YKT6 (Synaptobrevin homolog YKT6) in Macaca mulatta [F6PLE2]

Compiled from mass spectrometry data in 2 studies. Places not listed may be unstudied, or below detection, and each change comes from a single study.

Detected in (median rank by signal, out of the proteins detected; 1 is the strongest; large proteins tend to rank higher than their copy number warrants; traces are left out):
- superior temporal gyrus [rank 400 of 6000 (1 study)]
- lung [rank 590 of 6200 (1 study)]
- spleen [rank 940 of 6400 (1 study)]
- supramarginal gyrus [rank 1600 of 6200 (1 study)]
- hippocampus [rank 1600 of 5800 (1 study)]
- frontal pole [rank 1800 of 6000 (1 study)]
- hypothalamus [rank 1900 of 6100 (1 study)]
- stomach [rank 2000 of 6600 (1 study)]
- skin of back [rank 2500 of 5300 (1 study)]
- fallopian tube [rank 3000 of 6400 (1 study)]
- kidney [rank 2900 of 5900 (1 study)]
- facial skin [rank 2200 of 3400 (1 study)]
- thyroid gland [rank 2800 of 5000 (1 study)]
- duodenum [rank 3000 of 5900 (1 study)]
- cecum [rank 3200 of 6500 (1 study)]
- adrenal gland [rank 3500 of 7100 (1 study)]
- thymus [rank 3500 of 6800 (1 study)]
- carotid artery [rank 2900 of 4500 (1 study)]
- pituitary gland [rank 4100 of 7200 (1 study)]

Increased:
- lens nucleus of female rhesus macaques | water-insoluble vs water-soluble fraction, young | quantified only in young insoluble (n=4)